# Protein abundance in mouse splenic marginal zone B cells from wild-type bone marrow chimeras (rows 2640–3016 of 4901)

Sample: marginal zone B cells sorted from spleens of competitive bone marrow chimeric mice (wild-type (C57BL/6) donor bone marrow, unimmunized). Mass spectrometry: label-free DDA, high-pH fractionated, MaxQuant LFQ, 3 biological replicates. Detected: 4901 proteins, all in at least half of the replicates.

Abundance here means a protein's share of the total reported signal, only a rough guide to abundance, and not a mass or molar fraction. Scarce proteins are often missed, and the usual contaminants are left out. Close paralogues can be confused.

| gene | protein name | abundance (ppm) | seen in |
| --- | --- | --- | --- |
| Cnot9 | CCR4-NOT transcription complex subunit 9 | 29 | 3/3 |
| Nelfe | Negative elongation factor E | 29 | 3/3 |
| Pdlim5 | PDZ and LIM domain protein 5 | 29 | 3/3 |
| Kdm1a | Lysine-specific histone demethylase 1A | 29 | 3/3 |
| Ubp1 | Upstream-binding protein 1 | 29 | 3/3 |
| Wdr91 | WD repeat-containing protein 91 | 29 | 3/3 |
| Fech | Ferrochelatase, mitochondrial | 29 | 3/3 |
| Rcor1 | REST corepressor 1 | 29 | 3/3 |
| Rala | Ras-related protein Ral-A | 29 | 3/3 |
| Lrch1 | Leucine-rich repeat and calponin homology domain-containing protein 1 | 29 | 3/3 |
| Gtf2i | General transcription factor II-I | 29 | 3/3 |
| Carm1 | Histone-arginine methyltransferase CARM1 | 29 | 3/3 |
| Slu7 | Pre-mRNA-splicing factor SLU7 | 29 | 3/3 |
| Cpsf4 | Cleavage and polyadenylation specificity factor subunit 4 | 28 | 3/3 |
| Ppox | Protoporphyrinogen oxidase | 28 | 3/3 |
| Pwp1 | Periodic tryptophan protein 1 homolog | 28 | 3/3 |
| Ccdc93 | Coiled-coil domain-containing protein 93 | 28 | 3/3 |
| Bag6 | Large proline-rich protein BAG6 | 28 | 3/3 |
| Nit1 | Deaminated glutathione amidase | 28 | 3/3 |
| Ddx59 | Probable ATP-dependent RNA helicase DDX59 | 28 | 3/3 |
| Gga1 | ADP-ribosylation factor-binding protein GGA1 | 28 | 3/3 |
| Ppp2r1b | Serine/threonine-protein phosphatase 2A 65 kDa regulatory subunit A beta isoform | 28 | 3/3 |
| Derl1 | Derlin-1 | 28 | 3/3 |
| Rngtt | mRNA-capping enzyme | 28 | 3/3 |
| Mcrip1 | Mapk-regulated corepressor-interacting protein 1 | 28 | 3/3 |
| Gmds | GDP-mannose 4,6 dehydratase | 28 | 3/3 |
| F13a1 | Coagulation factor XIII A chain | 28 | 3/3 |
| Arfgef2 | Brefeldin A-inhibited guanine nucleotide-exchange protein 2 | 28 | 3/3 |
| Nck1 | SH2/SH3 adapter protein Nck1 | 28 | 3/3 |
| Prmt3 | Protein arginine N-methyltransferase 3 | 28 | 3/3 |
| Smc5 | Structural maintenance of chromosomes protein 5 | 28 | 3/3 |
| Cisd3 | CDGSH iron-sulfur domain-containing protein 3, mitochondrial | 28 | 3/3 |
| Clns1a | Methylosome subunit pICln | 28 | 2/3 |
| Vps33b | Vacuolar protein sorting-associated protein 33B | 28 | 3/3 |
| Hexa | Beta-hexosaminidase subunit alpha | 28 | 3/3 |
| Mrpl32 | Large ribosomal subunit protein bL32m | 28 | 3/3 |
| Tpk1 | Thiamine pyrophosphokinase 1 | 28 | 3/3 |
| Serf2 | Small EDRK-rich factor 2 | 28 | 3/3 |
| Pik3r1 | Phosphatidylinositol 3-kinase regulatory subunit alpha | 28 | 3/3 |
| Ecpas | Proteasome adapter and scaffold protein ECM29 | 28 | 3/3 |
| Znf622 | Cytoplasmic 60S subunit biogenesis factor ZNF622 | 28 | 3/3 |
| Fubp3 | Far upstream element (FUSE) binding protein 3 | 28 | 3/3 |
| Alg8 | Dolichyl pyrophosphate Glc1Man9GlcNAc2 alpha-1,3-glucosyltransferase | 28 | 3/3 |
| Mcu | Calcium uniporter protein, mitochondrial | 28 | 3/3 |
| Colgalt1 | Procollagen galactosyltransferase 1 | 28 | 3/3 |
| Gabpb2 | GA-binding protein subunit beta-2 | 28 | 3/3 |
| Tbc1d15 | TBC1 domain family member 15 | 28 | 3/3 |
| Tmem33 | Transmembrane protein 33 | 28 | 3/3 |
| Gys1 | Glycogen [starch] synthase, muscle | 28 | 3/3 |
| Cdyl2 | Chromodomain Y-like protein 2 | 28 | 3/3 |
| Nomo1 | BOS complex subunit NOMO1 | 28 | 3/3 |
| Dnajc3 | DnaJ homolog subfamily C member 3 | 28 | 3/3 |
| Fam162a | Protein FAM162A | 28 | 3/3 |
| Dpm3 | Dolichol-phosphate mannosyltransferase subunit 3 | 28 | 3/3 |
| Zcchc17 | Zinc finger CCHC domain-containing protein 17 | 28 | 3/3 |
| Mydgf | Myeloid-derived growth factor | 28 | 3/3 |
| Vps33a | Vacuolar protein sorting-associated protein 33A | 28 | 3/3 |
| Mms19 | MMS19 nucleotide excision repair protein homolog | 28 | 3/3 |
| Tbk1 | Serine/threonine-protein kinase TBK1 | 28 | 3/3 |
| Riox1 | Ribosomal oxygenase 1 | 28 | 3/3 |
| Ikbkg | NF-kappa-B essential modulator | 28 | 3/3 |
| Gfm2 | Ribosome-releasing factor 2, mitochondrial | 28 | 3/3 |
| Lrba | Lipopolysaccharide-responsive and beige-like anchor protein | 28 | 3/3 |
| Vps39 | Vam6/Vps39-like protein | 28 | 3/3 |
| Trrap | Transformation/transcription domain-associated protein | 28 | 3/3 |
| Nsmce3 | Non-structural maintenance of chromosomes element 3 homolog | 28 | 3/3 |
| Rbpj | Recombining binding protein suppressor of hairless | 28 | 3/3 |
| Lyst | Lysosomal-trafficking regulator | 28 | 3/3 |
| Cops7b | COP9 signalosome complex subunit 7b | 28 | 3/3 |
| Man1a1 | Mannosyl-oligosaccharide 1,2-alpha-mannosidase IA | 28 | 3/3 |
| Snx20 | Sorting nexin-20 | 28 | 3/3 |
| Pum2 | Pumilio homolog 2 | 27 | 3/3 |
| Serpinb9 | Leukocyte elastase inhibitor | 27 | 3/3 |
| Rsbn1l | Round spermatid basic protein 1-like | 27 | 3/3 |
| Enoph1 | Enolase-phosphatase E1 | 27 | 3/3 |
| Rfc4 | Replication factor C subunit 4 | 27 | 3/3 |
| Vps16 | Vacuolar protein sorting-associated protein 16 homolog | 27 | 3/3 |
| Auh | Methylglutaconyl-CoA hydratase, mitochondrial | 27 | 3/3 |
| Mix23 | Protein MIX23 | 27 | 2/3 |
| Ercc4 | DNA repair endonuclease XPF | 27 | 3/3 |
| Rgs19 | Regulator of G-protein signaling 19 | 27 | 3/3 |
| Slc39a7 | Zinc transporter SLC39A7 | 27 | 2/3 |
| Pxk | PX domain-containing protein kinase-like protein | 27 | 3/3 |
| Tmx2 | Thioredoxin-related transmembrane protein 2 | 27 | 3/3 |
| Fgfr1op2 | FGFR1 oncogene partner 2 homolog | 27 | 3/3 |
| Mrpl16 | Large ribosomal subunit protein uL16m | 27 | 3/3 |
| Kat6a | Histone acetyltransferase KAT6A | 27 | 3/3 |
| Mob2 | MOB kinase activator 2 | 27 | 3/3 |
| Trim65 | E3 ubiquitin-protein ligase TRIM65 | 27 | 3/3 |
| Chp1 | Calcineurin B homologous protein 1 | 27 | 3/3 |
| Mrps30 | Large ribosomal subunit protein mL65 | 27 | 3/3 |
| Zfand1 | AN1-type zinc finger protein 1 | 27 | 3/3 |
| Urod | Uroporphyrinogen decarboxylase | 27 | 3/3 |
| Pef1 | Peflin | 27 | 3/3 |
| Prcp | Lysosomal Pro-X carboxypeptidase | 27 | 3/3 |
| Sp2 | Transcription factor Sp2 | 27 | 3/3 |
| Ube2z | Ubiquitin-conjugating enzyme E2 Z | 27 | 3/3 |
| Asf1a | Histone chaperone ASF1A | 27 | 3/3 |
| Fli1 | Friend leukemia integration 1 transcription factor | 27 | 3/3 |
| Mmut | Methylmalonyl-CoA mutase, mitochondrial | 27 | 3/3 |
| Hars2 | Histidine--tRNA ligase, mitochondrial | 27 | 3/3 |
| Efl1 | Elongation factor-like GTPase 1 | 27 | 3/3 |
| Rraga/Rragb | Ras-related GTP-binding protein A | 27 | 3/3 |
| Tlk2 | Serine/threonine-protein kinase tousled-like 2 | 27 | 3/3 |
| Unc13d | Protein unc-13 homolog D | 27 | 3/3 |
| Wdr73 | Integrator complex assembly factor WDR73 | 27 | 3/3 |
| Ankle2 | Ankyrin repeat and LEM domain-containing protein 2 | 27 | 3/3 |
| Fam136a | Protein FAM136A | 27 | 3/3 |
| Gsk3a | Glycogen synthase kinase-3 alpha | 27 | 3/3 |
| Nipbl | Nipped-B-like protein | 27 | 3/3 |
| Anxa2 | Annexin A2 | 27 | 3/3 |
| Ergic1 | Endoplasmic reticulum-Golgi intermediate compartment protein 1 | 27 | 3/3 |
| Nrm | Nurim | 27 | 3/3 |
| Abitram | Protein Abitram | 27 | 3/3 |
| Cyfip1 | Cytoplasmic FMR1-interacting protein 1 | 27 | 3/3 |
| Psat1 | Phosphoserine aminotransferase | 27 | 3/3 |
| Adnp | Activity-dependent neuroprotector homeobox protein | 27 | 3/3 |
| Clp1 | Polyribonucleotide 5'-hydroxyl-kinase Clp1 | 27 | 3/3 |
| Sap30bp | SAP30-binding protein | 27 | 3/3 |
| Rab9a | Ras-related protein Rab-9A | 27 | 3/3 |
| Rad1 | Cell cycle checkpoint protein RAD1 | 27 | 3/3 |
| Klf13 | Krueppel-like factor 13 | 27 | 3/3 |
| Q9CRC3 | UPF0235 protein C15orf40 homolog | 27 | 3/3 |
| Zc3hc1 | Zinc finger C3HC-type protein 1 | 27 | 3/3 |
| Spg21 | Maspardin | 27 | 3/3 |
| Stx8 | Syntaxin-8 | 26 | 3/3 |
| Mia3 | Transport and Golgi organization protein 1 homolog | 26 | 3/3 |
| Acadsb | Short/branched chain specific acyl-CoA dehydrogenase, mitochondrial | 26 | 3/3 |
| Upf2 | Regulator of nonsense transcripts 2 | 26 | 3/3 |
| Pigt | GPI-anchor transamidase component PIGT | 26 | 3/3 |
| Znf148 | Zinc finger protein 148 | 26 | 3/3 |
| Irak3 | Interleukin-1 receptor-associated kinase 3 | 26 | 3/3 |
| Dap3 | Small ribosomal subunit protein mS29 | 26 | 3/3 |
| Klc4 | Kinesin light chain 4 | 26 | 3/3 |
| Sts | Steryl-sulfatase | 26 | 3/3 |
| Msi2 | RNA-binding protein Musashi homolog 2 | 26 | 3/3 |
| Irf9 | Interferon regulatory factor 9 | 26 | 3/3 |
| Pithd1 | PITH domain-containing protein 1 | 26 | 3/3 |
| Mafk | Transcription factor MafK | 26 | 3/3 |
| Rnaseh2a | Ribonuclease H2 subunit A | 26 | 3/3 |
| Nosip | Nitric oxide synthase-interacting protein | 26 | 3/3 |
| Mrps27 | Small ribosomal subunit protein mS27 | 26 | 3/3 |
| Suds3 | Sin3 histone deacetylase corepressor complex component SDS3 | 26 | 3/3 |
| Ddx55 | ATP-dependent RNA helicase DDX55 | 26 | 3/3 |
| Nol10 | Nucleolar protein 10 | 26 | 3/3 |
| Nol7 | U3 small nucleolar RNA-associated protein NOL7 | 26 | 3/3 |
| Fundc2 | FUN14 domain-containing protein 2 | 26 | 3/3 |
| Pip5k1c | Phosphatidylinositol 4-phosphate 5-kinase type-1 gamma | 26 | 3/3 |
| Gpalpp1 | GPALPP motifs-containing protein 1 | 26 | 3/3 |
| Mcat | Malonyl-CoA-acyl carrier protein transacylase, mitochondrial | 26 | 3/3 |
| Champ1 | Chromosome alignment-maintaining phosphoprotein 1 | 26 | 3/3 |
| Ercc1 | DNA excision repair protein ERCC-1 | 26 | 3/3 |
| Xrn1 | 5'-3' exoribonuclease 1 | 26 | 3/3 |
| Twf1 | Twinfilin-1 | 26 | 3/3 |
| Dhfr | Dihydrofolate reductase | 26 | 3/3 |
| Ap2a2 | AP-2 complex subunit alpha-2 | 26 | 3/3 |
| Siglec10 | Sialic acid-binding Ig-like lectin 10 | 26 | 3/3 |
| Nfyc | Nuclear transcription factor Y subunit gamma | 26 | 3/3 |
| Parp9 | Protein mono-ADP-ribosyltransferase PARP9 | 26 | 3/3 |
| Ccdc25 | Coiled-coil domain-containing protein 25 | 26 | 3/3 |
| Znf326 | DBIRD complex subunit ZNF326 | 26 | 3/3 |
| Q8VE95 | UPF0598 protein C8orf82 homolog | 26 | 3/3 |
| Napsa | Napsin-A | 26 | 2/3 |
| Rab3gap2 | Rab3 GTPase-activating protein non-catalytic subunit | 26 | 3/3 |
| Hibadh | 3-hydroxyisobutyrate dehydrogenase, mitochondrial | 26 | 3/3 |
| Lemd3 | Inner nuclear membrane protein Man1 | 26 | 3/3 |
| Atf7ip | Activating transcription factor 7-interacting protein 1 | 26 | 3/3 |
| Nfatc2ip | NFATC2-interacting protein | 26 | 3/3 |
| Q6PIU9 | Uncharacterized protein FLJ45252 homolog | 26 | 3/3 |
| Cyp39a1 | 24-hydroxycholesterol 7-alpha-hydroxylase | 26 | 3/3 |
| Vcpip1 | Deubiquitinating protein VCPIP1 | 26 | 3/3 |
| Tmem230 | Transmembrane protein 230 | 26 | 3/3 |
| Gna13 | Guanine nucleotide-binding protein subunit alpha-13 | 26 | 3/3 |
| Cul2 | Cullin-2 | 26 | 3/3 |
| Ppcs | Phosphopantothenate--cysteine ligase | 26 | 3/3 |
| Luc7l | Putative RNA-binding protein Luc7-like 1 | 26 | 3/3 |
| Naa10 | N-alpha-acetyltransferase 10 | 26 | 3/3 |
| Dnajb6 | DnaJ homolog subfamily B member 6 | 26 | 3/3 |
| Pex5 | Peroxisomal targeting signal 1 receptor | 26 | 2/3 |
| Ndufaf3 | NADH dehydrogenase [ubiquinone] 1 alpha subcomplex assembly factor 3 | 26 | 3/3 |
| Utp3 | Something about silencing protein 10 | 26 | 3/3 |
| Hagh | Hydroxyacylglutathione hydrolase, mitochondrial | 26 | 3/3 |
| Spag9 | C-Jun-amino-terminal kinase-interacting protein 4 | 26 | 3/3 |
| Polr3b | DNA-directed RNA polymerase III subunit RPC2 | 26 | 3/3 |
| Camk1d | Calcium/calmodulin-dependent protein kinase type 1D | 26 | 3/3 |
| Parp2 | Poly [ADP-ribose] polymerase 2 | 26 | 3/3 |
| Mef2c | Myocyte-specific enhancer factor 2C | 26 | 3/3 |
| Uckl1 | Uridine-cytidine kinase-like 1 | 26 | 3/3 |
| Ptrhd1 | Putative peptidyl-tRNA hydrolase PTRHD1 | 26 | 3/3 |
| Nudt8 | Mitochondrial coenzyme A diphosphatase NUDT8 | 25 | 3/3 |
| Pus10 | tRNA pseudouridine synthase Pus10 | 25 | 3/3 |
| Oxsm | 3-oxoacyl-[acyl-carrier-protein] synthase, mitochondrial | 25 | 3/3 |
| Ss18 | Protein SSXT | 25 | 3/3 |
| Cars2 | Probable cysteine--tRNA ligase, mitochondrial | 25 | 3/3 |
| Grwd1 | Glutamate-rich WD repeat-containing protein 1 | 25 | 3/3 |
| Dcp1a | mRNA-decapping enzyme 1A | 25 | 3/3 |
| Nup88 | Nuclear pore complex protein Nup88 | 25 | 3/3 |
| Rrp8 | Ribosomal RNA-processing protein 8 | 25 | 3/3 |
| Helz2 | 3'-5' exoribonuclease HELZ2 | 25 | 3/3 |
| Stat5b | Signal transducer and activator of transcription 5B | 25 | 3/3 |
| Sema4d | Semaphorin-4D | 25 | 3/3 |
| Emc4 | ER membrane protein complex subunit 4 | 25 | 3/3 |
| Txn2 | Thioredoxin, mitochondrial | 25 | 3/3 |
| Mrpl53 | Large ribosomal subunit protein mL53 | 25 | 3/3 |
| Atxn3 | Ataxin-3 | 25 | 3/3 |
| Cdc16 | Cell division cycle protein 16 homolog | 25 | 3/3 |
| B4galnt1 | Beta-1,4 N-acetylgalactosaminyltransferase 1 | 25 | 3/3 |
| Mettl14 | N(6)-adenosine-methyltransferase non-catalytic subunit METTL14 | 25 | 3/3 |
| Taf10 | Transcription initiation factor TFIID subunit 10 | 25 | 3/3 |
| Rfx1 | MHC class II regulatory factor RFX1 | 25 | 3/3 |
| Trappc12 | Trafficking protein particle complex subunit 12 | 25 | 3/3 |
| C3 | Complement C3 | 25 | 3/3 |
| Polr2d | DNA-directed RNA polymerase II subunit RPB4 | 25 | 3/3 |
| Macrod1 | ADP-ribose glycohydrolase MACROD1 | 25 | 3/3 |
| Tmppe | Transmembrane protein with metallophosphoesterase domain | 25 | 3/3 |
| Brd3 | Bromodomain-containing protein 3 | 25 | 3/3 |
| Ncor1 | Nuclear receptor corepressor 1 | 25 | 3/3 |
| Lig3 | DNA ligase 3 | 25 | 3/3 |
| Gtf2a2 | Transcription initiation factor IIA subunit 2 | 25 | 2/3 |
| Ints8 | Integrator complex subunit 8 | 25 | 3/3 |
| Nisch | Nischarin | 25 | 3/3 |
| Praf2 | PRA1 family protein 2 | 25 | 3/3 |
| Zc3h13 | Zinc finger CCCH domain-containing protein 13 | 25 | 3/3 |
| Psd4 | PH and SEC7 domain-containing protein 4 | 25 | 3/3 |
| Oasl1 | 2'-5'-oligoadenylate synthase-like protein 1 | 25 | 3/3 |
| Phf1 | PHD finger protein 1 | 25 | 3/3 |
| Ube2g1 | Ubiquitin-conjugating enzyme E2 G1 | 25 | 3/3 |
| Gsr | Glutathione reductase, mitochondrial | 25 | 3/3 |
| Nemf | Ribosome quality control complex subunit NEMF | 25 | 3/3 |
| Tpm1 | Tropomyosin alpha-1 chain | 25 | 2/3 |
| Dennd3 | DENN domain-containing protein 3 | 25 | 3/3 |
| Tbl2 | Transducin beta-like protein 2 | 25 | 3/3 |
| Gnpnat1 | Glucosamine 6-phosphate N-acetyltransferase | 25 | 3/3 |
| Trmt10c | tRNA methyltransferase 10 homolog C | 25 | 3/3 |
| Snx17 | Sorting nexin-17 | 25 | 3/3 |
| Daxx | Death domain-associated protein 6 | 25 | 3/3 |
| Ppp2r5d | Serine/threonine-protein phosphatase 2A 56 kDa regulatory subunit | 25 | 3/3 |
| Adar | Double-stranded RNA-specific adenosine deaminase | 25 | 3/3 |
| Abcf3 | ATP-binding cassette sub-family F member 3 | 25 | 3/3 |
| Galnt1 | Polypeptide N-acetylgalactosaminyltransferase 1 | 25 | 3/3 |
| Rnf126 | E3 ubiquitin-protein ligase RNF126 | 25 | 3/3 |
| Ddx51 | ATP-dependent RNA helicase DDX51 | 25 | 3/3 |
| Vamp3 | Vesicle-associated membrane protein 3 | 25 | 3/3 |
| Gbp5 | Guanylate-binding protein 5 | 25 | 3/3 |
| Glmp | Glycosylated lysosomal membrane protein | 25 | 2/3 |
| Mrpl34 | Large ribosomal subunit protein bL34m | 25 | 3/3 |
| Stx18 | Syntaxin-18 | 25 | 3/3 |
| Cdh17 | Cadherin-17 | 25 | 3/3 |
| Spryd4 | SPRY domain-containing protein 4 | 25 | 3/3 |
| Hk2 | Hexokinase-2 | 25 | 3/3 |
| Strip1 | Striatin-interacting protein 1 | 25 | 3/3 |
| Dcaf7 | DDB1- and CUL4-associated factor 7 | 25 | 3/3 |
| Arl14ep | ARL14 effector protein | 25 | 3/3 |
| Mrpl3 | Large ribosomal subunit protein uL3m | 25 | 3/3 |
| Sco1 | Protein SCO1 homolog, mitochondrial | 25 | 3/3 |
| Pno1 | RNA-binding protein PNO1 | 25 | 3/3 |
| Ehmt2 | Histone-lysine N-methyltransferase EHMT2 | 25 | 3/3 |
| Ripor2 | Rho family-interacting cell polarization regulator 2 | 25 | 3/3 |
| Terf1 | Telomeric repeat-binding factor 1 | 25 | 3/3 |
| Hmg20a | High mobility group protein 20A | 25 | 3/3 |
| Eif4g3 | Eukaryotic translation initiation factor 4 gamma 3 | 25 | 3/3 |
| Smc6 | Structural maintenance of chromosomes protein 6 | 25 | 3/3 |
| Cd84 | SLAM family member 5 | 25 | 3/3 |
| Alg5 | Dolichyl-phosphate beta-glucosyltransferase | 24 | 3/3 |
| Nvl | Nuclear valosin-containing protein-like | 24 | 3/3 |
| Mrpl9 | Large ribosomal subunit protein bL9m | 24 | 3/3 |
| Apaf1 | Apoptotic protease-activating factor 1 | 24 | 3/3 |
| Dnah12 | Dynein axonemal heavy chain 12 | 24 | 2/3 |
| Tcirg1 | V-type proton ATPase subunit a | 24 | 3/3 |
| Syvn1 | E3 ubiquitin-protein ligase synoviolin | 24 | 3/3 |
| Cars1 | Cysteine--tRNA ligase, cytoplasmic | 24 | 3/3 |
| Bcs1l | Mitochondrial chaperone BCS1 | 24 | 3/3 |
| Polr1f | DNA-directed RNA polymerase I subunit RPA43 | 24 | 3/3 |
| Itgb1bp1 | Integrin beta-1-binding protein 1 | 24 | 2/3 |
| Nfkbib | NF-kappa-B inhibitor beta | 24 | 3/3 |
| Pip4k2c | Phosphatidylinositol 5-phosphate 4-kinase type-2 gamma | 24 | 3/3 |
| Mta3 | Metastasis-associated protein MTA3 | 24 | 3/3 |
| Poglut1 | Protein O-glucosyltransferase 1 | 24 | 3/3 |
| Taf9 | Transcription initiation factor TFIID subunit 9 | 24 | 3/3 |
| Ly9 | T-lymphocyte surface antigen Ly-9 | 24 | 3/3 |
| Naa40 | N-alpha-acetyltransferase 40 | 24 | 3/3 |
| Coq5 | 2-methoxy-6-polyprenyl-1,4-benzoquinol methylase, mitochondrial | 24 | 3/3 |
| Ctps1 | CTP synthase 1 | 24 | 3/3 |
| Wrnip1 | ATPase WRNIP1 | 24 | 3/3 |
| Wiz | Protein Wiz | 24 | 3/3 |
| Arl2 | ADP-ribosylation factor-like protein 2 | 24 | 3/3 |
| Ints9 | Integrator complex subunit 9 | 24 | 3/3 |
| Znf592 | Zinc finger protein 592 | 24 | 3/3 |
| Abr | Active breakpoint cluster region-related protein | 24 | 3/3 |
| Eif4ebp2 | Eukaryotic translation initiation factor 4E-binding protein 2 | 24 | 3/3 |
| Wdr89 | WD repeat-containing protein 89 | 24 | 3/3 |
| Dok1 | Docking protein 1 | 24 | 3/3 |
| Ubqln4 | Ubiquilin-4 | 24 | 3/3 |
| Mad1l1 | Mitotic spindle assembly checkpoint protein MAD1 | 24 | 3/3 |
| Vars2 | Valine--tRNA ligase, mitochondrial | 24 | 3/3 |
| Mrps35 | Small ribosomal subunit protein mS35 | 24 | 3/3 |
| Comt | Catechol O-methyltransferase | 24 | 3/3 |
| Arhgap15 | Rho GTPase-activating protein 15 | 24 | 3/3 |
| Coasy | Bifunctional coenzyme A synthase | 24 | 3/3 |
| Pias1 | E3 SUMO-protein ligase PIAS1 | 24 | 3/3 |
| Fahd2a | Oxaloacetate tautomerase Fahd2a, mitochondrial | 24 | 3/3 |
| Ap4m1 | AP-4 complex subunit mu-1 | 24 | 3/3 |
| Gabpb1 | GA-binding protein subunit beta-1 | 24 | 3/3 |
| Cobll1 | Cordon-bleu protein-like 1 | 24 | 3/3 |
| Klhl14 | Kelch-like protein 14 | 24 | 3/3 |
| Prkrip1 | PRKR-interacting protein 1 | 24 | 3/3 |
| Rexo4 | RNA exonuclease 4 | 24 | 3/3 |
| Sf3b5 | Splicing factor 3B subunit 5 | 24 | 3/3 |
| Gfm1 | Elongation factor G, mitochondrial | 24 | 3/3 |
| Cxxc5 | CXXC-type zinc finger protein 5 | 24 | 3/3 |
| Eif2d | Eukaryotic translation initiation factor 2D | 24 | 3/3 |
| Dnajc11 | DnaJ homolog subfamily C member 11 | 24 | 3/3 |
| Dip2b | Disco-interacting protein 2 homolog B | 24 | 3/3 |
| Abcb10 | ATP-binding cassette sub-family B member 10, mitochondrial | 24 | 3/3 |
| Sdhd | Succinate dehydrogenase [ubiquinone] cytochrome b small subunit, mitochondrial | 24 | 3/3 |
| Slirp | SRA stem-loop-interacting RNA-binding protein, mitochondrial | 24 | 3/3 |
| Sin3b | Paired amphipathic helix protein Sin3b | 24 | 3/3 |
| Arfgap1 | ADP-ribosylation factor GTPase-activating protein 1 | 24 | 3/3 |
| Gtf3c3 | General transcription factor IIIC, polypeptide 3 | 24 | 3/3 |
| Cnot2 | CCR4-NOT transcription complex subunit 2 | 24 | 3/3 |
| Washc1 | WASH complex subunit 1 | 24 | 3/3 |
| Exog | Nuclease EXOG, mitochondrial | 24 | 3/3 |
| Mier1 | Mesoderm induction early response protein 1 | 24 | 3/3 |
| Vkorc1l1 | Vitamin K epoxide reductase complex subunit 1-like protein 1 | 24 | 3/3 |
| Dhx37 | DEAH (Asp-Glu-Ala-His) box polypeptide 37 | 24 | 3/3 |
| Oga | Protein O-GlcNAcase | 24 | 3/3 |
| Faf1 | FAS-associated factor 1 | 24 | 3/3 |
| Mark2 | Serine/threonine-protein kinase MARK2 | 24 | 3/3 |
| Itpr1 | Inositol 1,4,5-trisphosphate-gated calcium channel ITPR1 | 24 | 3/3 |
| Armc8 | Armadillo repeat-containing protein 8 | 24 | 3/3 |
| Custos | Protein CUSTOS | 24 | 3/3 |
| Nadk2 | NAD kinase 2, mitochondrial | 24 | 3/3 |
| Isoc2a | Isochorismatase domain-containing protein 2A | 24 | 3/3 |
| Cbll1 | E3 ubiquitin-protein ligase Hakai | 23 | 3/3 |
| Nle1 | Notchless protein homolog 1 | 23 | 3/3 |
| Ears2 | Nondiscriminating glutamyl-tRNA synthetase EARS2, mitochondrial | 23 | 3/3 |
| Eif2b1 | Translation initiation factor eIF2B subunit alpha | 23 | 3/3 |
| Pfkfb3 | 6-phosphofructo-2-kinase/fructose-2,6-biphosphatase 3 | 23 | 3/3 |
| Paip1 | Polyadenylate-binding protein-interacting protein 1 | 23 | 3/3 |
| Cab39l | Calcium-binding protein 39-like | 23 | 3/3 |
| Gne | Bifunctional UDP-N-acetylglucosamine 2-epimerase/N-acetylmannosamine kinase | 23 | 3/3 |
| Chm | Rab proteins geranylgeranyltransferase component A 1 | 23 | 3/3 |
| Fyttd1 | UAP56-interacting factor | 23 | 3/3 |
| Prkar2a | cAMP-dependent protein kinase type II-alpha regulatory subunit | 23 | 3/3 |
| Map4k2 | Mitogen-activated protein kinase kinase kinase kinase 2 | 23 | 3/3 |
| Ppil3 | Peptidyl-prolyl cis-trans isomerase-like 3 | 23 | 3/3 |
| Myd88 | Myeloid differentiation primary response protein MyD88 | 23 | 3/3 |
| Rnf31 | E3 ubiquitin-protein ligase RNF31 | 23 | 3/3 |
| Abhd6 | Monoacylglycerol lipase ABHD6 | 23 | 3/3 |
| Dda1 | DET1- and DDB1-associated protein 1 | 23 | 3/3 |
| Taf6 | Transcription initiation factor TFIID subunit 6 | 23 | 3/3 |
| Dhx29 | ATP-dependent RNA helicase DHX29 | 23 | 3/3 |
| Gbp7 | Guanylate-binding protein 7 | 23 | 3/3 |
| Ints14 | Integrator complex subunit 14 | 23 | 3/3 |
| Mob3a | MOB kinase activator 3A | 23 | 3/3 |
| Rbck1 | RanBP-type and C3HC4-type zinc finger-containing protein 1 | 23 | 3/3 |
| Elp2 | Elongator complex protein 2 | 23 | 3/3 |
| Ndufb6 | NADH dehydrogenase [ubiquinone] 1 beta subcomplex subunit 6 | 23 | 3/3 |
| Mrpl19 | Large ribosomal subunit protein bL19m | 23 | 3/3 |
| Hccs | Holocytochrome c-type synthase | 23 | 3/3 |
| Cdk2 | Cyclin-dependent kinase 2 | 23 | 3/3 |
| Tapt1 | Transmembrane anterior posterior transformation protein 1 | 23 | 3/3 |
| Rfx7 | DNA-binding protein RFX7 | 23 | 2/3 |
| Bloc1s3 | Biogenesis of lysosome-related organelles complex 1 subunit 3 | 23 | 3/3 |
| Wdr70 | WD repeat-containing protein 70 | 23 | 3/3 |
| Nqo2 | Ribosyldihydronicotinamide dehydrogenase [quinone] | 23 | 3/3 |
| Prrc2a | Protein PRRC2A | 23 | 3/3 |
| Klc1 | Kinesin light chain 1 | 23 | 3/3 |
| Commd5 | COMM domain-containing protein 5 | 23 | 3/3 |
| Usp3 | Ubiquitin carboxyl-terminal hydrolase 3 | 23 | 3/3 |
| Atad2 | ATPase family AAA domain-containing protein 2 | 23 | 3/3 |
| Slamf6 | SLAM family member 6 | 23 | 3/3 |
| Ints5 | Integrator complex subunit 5 | 23 | 3/3 |
| Urb1 | Nucleolar pre-ribosomal-associated protein 1 | 23 | 3/3 |
| Dhx38 | Pre-mRNA-splicing factor ATP-dependent RNA helicase PRP16 | 23 | 3/3 |
| Dynlrb1 | Dynein light chain roadblock-type 1 | 23 | 3/3 |
| Zcchc8 | Zinc finger CCHC domain-containing protein 8 | 23 | 3/3 |